== Mospd2, Motile sperm domain-containing protein 2, Mus musculus ==

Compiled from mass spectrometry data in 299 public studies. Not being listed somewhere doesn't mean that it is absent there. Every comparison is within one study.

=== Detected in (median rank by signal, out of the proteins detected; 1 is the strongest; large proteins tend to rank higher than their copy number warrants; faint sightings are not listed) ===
• hepatoma cells; #1200 of 8600 (1 study)
• glomerular endothelial cells; #910 of 4000 (1 study)
• podocytes; #1300 of 7400 (1 study)
• NSC-34 cells; #1500 of 6300 (1 study)
• MutuDC cells; #1500 of 6400 (1 study)
• GT1-7 cells; #1200 of 3700 (1 study)
• N9 microglia; #1600 of 6300 (1 study)
• cortical astrocytes; #1700 of 6500 (1 study)
• glomeruli; #2100 of 9700 (1 study)
• spinal cord macrophages; #1900 of 8400 (1 study)
• hepatocytes; #1800 of 6600 (3 studies, 1200 to 3100)
• blood myeloid cells; #1700 of 6000 (1 study)
• bone marrow inflammatory monocytes; #1900 of 6700 (1 study)
• mast cells; #1900 of 6600 (1 study)
• alveolar macrophages; #1500 of 4000 (1 study)
• bone marrow-derived macrophages; #1900 of 6200 (8 studies, middle half 1600 to 2100)
• fibroblasts; #2200 of 7900 (1 study)
• pancreatic islets; #2200 of 8400 (3 studies, 1700 to 2600)
• lymph node fibroblastic reticular cells; #1300 of 2800 (1 study)
• Hoxb8-derived macrophages; #1700 of 4300 (1 study)
• Hepa 1-6 cells; #2000 of 6100 (2 studies, 1900 to 2100)
• preosteoclasts; #1900 of 5600 (1 study)
• Y1 cells; #1500 of 3400 (1 study)
• Neuro-2a cells; #2200 of 7200 (2 studies, 2100 to 2300)
• splenic red pulp macrophages; #2100 of 6400 (1 study)
• spinal cord neural stem cells; #1900 of 5400 (1 study)
• macrophages; #2000 of 5500 (2 studies, 1900 to 2100)
• forebrain; #2300 of 7600 (1 study)
• pancreatic cancer cells; #2300 of 7100 (1 study)
• brain endothelial cells; #1900 of 4900 (4 studies, 1800 to 2100)
• small cell lung cancer cells; #2100 of 5700 (1 study)
• kidney glomerulus; #2600 of 8800 (1 study)
• pericytes; #2000 of 5000 (1 study)
• cardiac endothelial cells; #1300 of 2100 (1 study)
• lung; #2300 of 6300 (13 studies, middle half 1700 to 2900)
• bEnd.3 cells; #2200 of 5300 (2 studies, 2000 to 2300)
• colon epithelium (Mus musculus with Citrobacter rodentium); #2400 of 6300 (1 study)
• LM3 cells; #2300 of 5800 (1 study)
• pancreatic epithelial cells; #2300 of 5400 (1 study)
• Th17 cells; #2400 of 6000 (1 study)
• bone marrow neutrophils; #2000 of 4100 (2 studies, 1900 to 2200)
• cancer-associated fibroblasts; #2300 of 5500 (1 study)
• hippocampal neurons; #2700 of 7300 (2 studies)
• lung neutrophils; #2000 of 4000 (2 studies, 1800 to 2200)
• spinal cord stem cell cultures; #2800 of 7700 (1 study)
• skin fibroblasts; #2300 of 5400 (1 study)
• visceral adipose tissue; #3000 of 8700 (1 study)
• peritoneal macrophages; #2700 of 6800 (1 study)
• embryonic fibroblasts; #2600 of 6400 (20 studies, middle half 2300 to 3000)
• MIN6 cells; #2500 of 5600 (2 studies, 1600 to 3300)
• cultured microglia; #2800 of 7000 (1 study)
• C2C12 cells; #2600 of 6100 (2 studies, 2000 to 3100)
• full-grown oocytes; #2000 of 3800 (2 studies, 1900 to 2200)
• subcutaneous adipose tissue; #3100 of 8700 (1 study)
• gastric epithelial cells; #2200 of 4400 (1 study)
• sperm; #2300 of 4600 (2 studies, 1300 to 3200)
• liver; #2500 of 5400 (57 studies, middle half 2000 to 2900)
• paw skin; #2900 of 6900 (2 studies)
• liver-recruited macrophages; #2400 of 4600 (1 study)
• tenocytes; #2800 of 6200 (1 study)
• gonadal white adipocytes; #3100 of 7600 (1 study)
• bone marrow monocytes; #2300 of 4100 (1 study)
• RAW264.7 cells; #2500 of 4900 (3 studies, 1700 to 4300)
• astrocytes; #3000 of 6800 (2 studies, 2600 to 3300)
• lung fibroblasts; #3000 of 7100 (1 study)
• calvarial osteoblasts; #2500 of 4800 (1 study)
• alveolar type 2 cells; #2300 of 3700 (1 study)
• embryo head; #3200 of 7400 (1 study)
• spleen; #3300 of 7800 (8 studies, middle half 2700 to 4000)
• mini-oocytes; #2900 of 6000 (1 study)
• MH22a cells; #3000 of 6300 (1 study)
• Hoxb8-derived neutrophils; #2400 of 3900 (1 study)
• IMG microglial cells; #3400 of 7700 (2 studies, 3300 to 3500)
• colon epithelial cells; #2900 of 5800 (4 studies, 2100 to 3300)
• mammary xenograft tumor (Homo sapiens with Mus musculus); #3500 of 8100 (1 study)
• BV-2 cells; #3300 of 7100 (2 studies, 2500 to 4100)
• MII oocytes; #2800 of 5200 (2 studies, 2400 to 3300)
• dorsal root ganglion; #3500 of 7900 (3 studies, 1400 to 3700)
• oocytes; #2400 of 3600 (3 studies, 260 to 2400)
• lung adenocarcinoma cells; #2900 of 5500 (1 study)
• epididymal white adipose tissue; #2900 of 5500 (4 studies, 1800 to 3100)
• diaphragm; #3100 of 6100 (1 study)
• small intestine; #3400 of 6900 (1 study)
• brown adipose tissue; #3200 of 6300 (2 studies, 3000 to 3500)
• peritoneal mast cells; #2800 of 4700 (1 study)
• gastruloids; #2900 of 5000 (1 study)
• glomerulus; #2700 of 4200 (3 studies, 2200 to 3900)
• quadriceps muscle; #2600 of 4000 (1 study)
• AML12 cells; #2700 of 4100 (3 studies, 2000 to 2700)
• pancreatic cancer organoids; #3000 of 5100 (1 study)
• microglia; #3400 of 6700 (6 studies, 2800 to 4700)
• thymus; #3700 of 7900 (2 studies, 3400 to 4000)
• reprogrammed hepatocytes; #2600 of 3800 (1 study)
• sciatic nerve; #3500 of 6700 (4 studies, 2100 to 4000)
• immortalized bone marrow-derived macrophages; #2900 of 4400 (3 studies, 760 to 3200)
• CLU177 cells; #2800 of 4100 (1 study)
• cortex; #3500 of 6700 (1 study)
• pancreas; #3700 of 7400 (2 studies, 3500 to 4000)
• kidney; #3400 of 6000 (13 studies, middle half 3100 to 3800)
• subcutaneous white adipose tissue; #3700 of 6900 (2 studies, 3500 to 3800)
• liver sinusoidal endothelial cells; #3600 of 6500 (1 study)
• activated B cells; #4000 of 7800 (2 studies, 3300 to 4700)
• NIH-3T3 cells; #3500 of 5800 (2 studies, 3100 to 4000)
• hippocampus; #4000 of 7300 (3 studies, 3400 to 4500)
• ML-1 cells; #3900 of 7000 (1 study)
• retina; #4100 of 7300 (1 study)
• Th2 cells; #4000 of 7200 (2 studies, 3700 to 4400)
• heart; #3900 of 6800 (2 studies, 3400 to 4400)
• stomach; #4300 of 8000 (2 studies, 3500 to 5000)
• kidney tubules; #3900 of 6600 (1 study)
• LLC cells; #3600 of 5500 (1 study)
• Ba/F3 cells; #3400 of 4900 (1 study)
• cardiac outflow tract; #3900 of 6200 (1 study)
• CD8+ T cells; #4400 of 7800 (2 studies, 3600 to 5300)
• primary neurons; #4800 of 9200 (1 study)
• AML cells; #3800 of 5600 (1 study)
• striatum; #4600 of 8300 (2 studies, 4200 to 4900)
• cardiomyocytes; #3800 of 5800 (2 studies, 3800 to 3900)
• jejunum; #4400 of 7600 (2 studies, 2300 to 6500)
• ileum; #3900 of 6100 (1 study)
• ovary; #4200 of 6900 (2 studies, 3600 to 4800)
• cortical neurons; #4100 of 6500 (2 studies, 4100 to 4200)
• intestine; #4500 of 7800 (2 studies, 4200 to 4800)
• brain; #4500 of 7300 (8 studies, middle half 3900 to 4700)
• adipose tissue; #4200 of 6500 (1 study)
• colon; #5000 of 8800 (3 studies, 4200 to 5900)
• T cells; #4600 of 7400 (1 study)
• B cells; #4500 of 7200 (2 studies, 4500 to 4600)
• J774A.1 cells; #4100 of 5900 (1 study)
• intestinal epithelial cells; #4600 of 7300 (1 study)
• gonadal adipose tissue; #4400 of 6400 (1 study)
• thoracic aorta; #4900 of 7900 (1 study)
• hypothalamus; #4500 of 6700 (2 studies, 4100 to 4900)
• forearm bone; #4400 of 6400 (1 study)
• CD4+ T cells; #4800 of 7400 (2 studies, 4300 to 5300)
• embryonic stem cells; #4800 of 7200 (5 studies, 2500 to 5300)
• hematopoietic progenitor cells; #4600 of 6600 (1 study)
• thalamus; #5500 of 8800 (1 study)
• testis; #5500 of 8900 (2 studies, 4400 to 6600)
• cerebral cortex; #5400 of 8600 (1 study)
• anterior presomitic mesoderm; #5200 of 7500 (1 study)

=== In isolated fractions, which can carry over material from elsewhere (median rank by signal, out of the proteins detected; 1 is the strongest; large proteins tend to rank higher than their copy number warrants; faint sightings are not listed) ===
• small intestinal epithelial cells, membranes; #1100 of 6400 (1 study)
• hepatic stellate cells, membranes; #1100 of 3900 (1 study)
• liver, cytoplasm; #1700 of 6600 (1 study)
• gonadal white adipocytes, culture medium; #2000 of 6900 (1 study)
• bone marrow, membranes; #2300 of 8500 (1 study)

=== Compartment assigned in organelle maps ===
• endoplasmic reticulum and golgi apparatus; E14TG2a cells
• endoplasmic reticulum; cortical neurons

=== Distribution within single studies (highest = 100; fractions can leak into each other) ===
• glomerular endothelial cells 100, podocytes 6, mesangial cells 5
• liver 100, kidney 73, brain 52
• BV-2 cells 100, cultured microglia 77, microglia 29
• liver 100, kidney 59, brain 42
• lung 100, spleen 51, bone marrow 38, gonadal adipose tissue 38, down to brain 19
• fractions of 4T1 cells: 2800 g pellet 100, large extracellular vesicles 93, blebbisomes 76, small extracellular vesicles 40, down to motile vesicles 38

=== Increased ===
• splenic CD23+ B cells from mice, purified and stimulated in vitro; TLR9 ligand added vs none, in wild-type B cells stimulated with anti-IgM and anti-CD40: 1.5-fold (n=4)
• splenic CD23+ B cells from mice, purified and stimulated in vitro; TLR9 ligand added vs none, in Rock1 knockout B cells stimulated with anti-IgM and anti-CD40: 1.4-fold (n=4)
• membrane fraction of bone marrow cells from INR leukemic mice co-cultured with bone marrow endothelial cells; Compound 27 Elovl1 inhibitor (7 days) vs vehicle: 1.5-fold (n=3)
• CD8+ T cells from wild-type mice; CD3/CD28 stimulation for 48 h vs not stimulated, Foxk1 knockout: 1.7-fold (n=4)
• EpCAM+ colonic epithelial cells sorted from distal colon of C57BL/6 mice; wild-type C. rodentium-attached cells (6 dpi) vs uninfected: 1.6-fold (n=3)
• EpCAM+ colonic epithelial cells sorted from distal colon of C57BL/6 mice; CRM12 C. rodentium-attached cells (6 dpi) vs uninfected: 1.8-fold (n=3)
• neutrophils differentiated from mouse Hoxb8 cells for 4 days vs mouse Hoxb8 cell-derived progenitors, before differentiation; day 4 neutrophils vs day 0 progenitors, control cells: 2.9-fold (n=3)
• immortalized adult-derived mouse microglial (IMG) cells; LPS (24 h) vs untreated, in wild type cells: 1.9-fold (n=3)
• kidney of male mice; ischemia-reperfusion injury vs sham, both on control diet: 1.6-fold (n=3)
• Slc33a1 knockout KPK mouse lung cancer cells; Slc33a1 knockout with empty vector vs Slc33a1 cDNA add-back: 1.4-fold (n=3)
• cytoplasmic fraction of livers from 3-month-old C57BL/6 mice; hepatocyte-specific Atg7 knockout vs control: 1.9-fold
• cultured primary mouse mast cells; IL-4 vs untreated: 1.5-fold (n=4)
• cultured primary mouse mast cells; IgE and IL-4 vs untreated: 1.6-fold (n=4)
• cultured primary mouse mast cells; IL-4 and IL-33 vs untreated: 2.1-fold (n=4)
• cultured primary mouse mast cells; IgE, IL-4 and IL-33 vs untreated: 2.4-fold (n=4)
• mouse embryonic fibroblast (MEF) cells; osmotic stress (sucrose 450 mosm/L, 24 h) vs control medium, both Bpgm knockdown: 2-fold (n=5)
• CD11b-positive microglia isolated from cerebrum of mice; APP NL-G-F knock-in vs wild type, 12 months old: 1.6-fold (n=3)
• neocortex lysate of CD-1 mice; E15.5 vs E14: 1.7-fold (n=3)
• neural retina of mice at postnatal day 18; rd10 (vehicle-treated) vs normal C57BL/6J: 1.6-fold (n=4)
• oocytes isolated from mouse ovaries; postnatal day 5 vs day 2: 2.2-fold (n=6)

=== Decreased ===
• primary B cells from mouse lymph nodes, activated in culture; rapamycin vs no rapamycin, both with anti-IgM + anti-CD40 + IL-4: 2.3-fold (n=3)
• B cells purified from lymph nodes of adult C57BL/6 mice; anti-CD40 (40 h) vs naive: 1.9-fold (n=3)
• B cells purified from lymph nodes of adult C57BL/6 mice; anti-IgM (40 h) vs naive: 1.7-fold (n=3)
• single pre-implantation mouse embryos; CPT1 inhibitor vs none, both under mTOR inhibitor for 5 days: 1.7-fold (n=4)
• brain of C57BL/6J mice; 4 weeks vs 1 week of age: 1.5-fold (n=9)
• mouse embryonic fibroblasts and early iPSC colonies during reprogramming with Yamanaka factors; day 3 vs day 0 of reprogramming, wild-type: 2.9-fold (n=3)
• mouse embryonic fibroblasts and early iPSC colonies during reprogramming with Yamanaka factors; day 3 vs day 0 of reprogramming, CYLD-deficient: 2.7-fold (n=3)
• female 1.8 XX mouse embryonic stem cells; XO vs XX wild type: 1.7-fold (n=6)
• oocyte-like cells (mini-oocytes) induced in culture from mouse embryonic stem cells vs fully grown oocytes collected from ovaries of mice; 4F mini-oocytes (day 21) vs in vivo fully grown oocytes: 1.5-fold (n=3)
• sciatic nerve of C57BL/6J mice; 14-week-old vs 4-week-old females: 1.5-fold (n=3)
• back skin of adult mice; imiquimod with vehicle gel vs vehicle gel only: 1.6-fold (n=6)

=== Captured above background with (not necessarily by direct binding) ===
• anti-HA pull-downs from neocortex of postnatal day 10 mice; Pdzd8-3xHA knock-in pull-down vs wild-type (untagged) pull-down: 12-fold (n=3)
• nucleic acid affinity pull-downs from lysates of mouse RAW 264.7 macrophages; poly(A:U) vs poly(U): quantified only in poly(A:U) (n=4)

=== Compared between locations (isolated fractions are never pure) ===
• extracellular vesicles from mouse 4T1 breast cancer cells; MoVes vs large EVs: 2.4-fold lower (n=3)
• Mus musculus; isolated brain endothelial cells vs full brain tissue: 15-fold higher (n=4)
• Mus musculus; dorsal spinal cord vs dorsal root ganglia: 1.5-fold lower (n=6)
• Mus musculus; kidney vs brain: 1.4-fold higher (n=2)
• Mus musculus nuclear extract; kidney vs liver, ZT4: 2-fold lower (n=3)
• Mus musculus nuclear extract; kidney vs liver, ZT7: 1.9-fold lower (n=3)
• Mus musculus; liver vs brain: 1.9-fold higher (n=2)
• Mus musculus; liver vs brain: 2.4-fold higher (n=2)
• Mus musculus nuclear extract; lung vs liver, ZT7: 2.4-fold higher (n=3)
• Mus musculus; mesangial cells vs endothelial cells: 16-fold lower (n=5)
• Mus musculus; pDC vs cDC1: 3.5-fold lower (n=4)
• Mus musculus; pDC vs cDC2: 1.5-fold lower (n=4)
• Mus musculus; podocytes vs endothelial cells: 14-fold lower (n=5)

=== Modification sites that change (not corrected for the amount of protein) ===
• S458 phosphorylation (Q9CWP6): ULK1/ULK2 double knockout mouse embryonic fibroblasts; human ULK1 re-expression vs vector control, both starved in HBSS: 6.2-fold higher (n=5)
• S463 phosphorylation (Q9CWP6): ULK1/ULK2 double knockout mouse embryonic fibroblasts; human ULK1 re-expression vs vector control, both starved in HBSS: 12-fold higher (n=5)